## Methyltransferase-like protein 7B (METTL7B), Homo sapiens

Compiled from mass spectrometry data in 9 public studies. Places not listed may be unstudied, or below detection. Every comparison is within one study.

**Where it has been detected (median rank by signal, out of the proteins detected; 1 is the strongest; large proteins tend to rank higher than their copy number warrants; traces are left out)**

* liver microtissues — no. 620 of 1300 (1 study)
* A549-ACE2 cells (Homo sapiens with Severe acute respiratory syndrome coronavirus 2) — no. 2200 of 6300 (1 study)
* A549-ACE2 cells — no. 2300 of 6300 (1 study)
* HCT116 cells — no. 3100 of 6700 (3 studies, 2600 to 3600)
* craniopharyngioma — no. 3100 of 5300 (1 study)
* bone marrow mesenchymal stem cells — no. 4800 of 7100 (1 study)
* SUM159PT cells — no. 5000 of 7200 (1 study)

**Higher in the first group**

* pancreatic cells differentiated in vitro from human embryonic stem cell line HUES8; day 59 duct-like organoids vs day 13 pancreatic progenitors: 5.5-fold (n=3)